**liuC – 3-methylglutaconyl-CoA hydratase in Pseudomonas aeruginosa [Q9I298]**

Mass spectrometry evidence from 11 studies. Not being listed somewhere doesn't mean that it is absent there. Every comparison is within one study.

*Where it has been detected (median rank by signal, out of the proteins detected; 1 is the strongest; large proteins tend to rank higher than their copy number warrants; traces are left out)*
- cultured cells; rank 700 of 2800 (9 studies, middle half 200 to 970)
- cultured cells (Pseudomonas aeruginosa with Pseudomonas phage phiKZ); rank 1200 of 3000 (2 studies, 790 to 1700)
- cultured cells (Pseudomonas aeruginosa with Pseudomonas phage WCHPA-P1); rank 1700 of 3400 (1 study)

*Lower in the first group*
- Pseudomonas aeruginosa clinical isolate LESB58 grown in cation-adjusted Mueller-Hinton broth | carbenicillin (4 h) vs untreated 4 h control | 1.9x (n=4)
- Pseudomonas aeruginosa cultured in LB medium to early stationary phase | oxaborole-resistant mutant 11 vs wild type | 1.5x (n=4)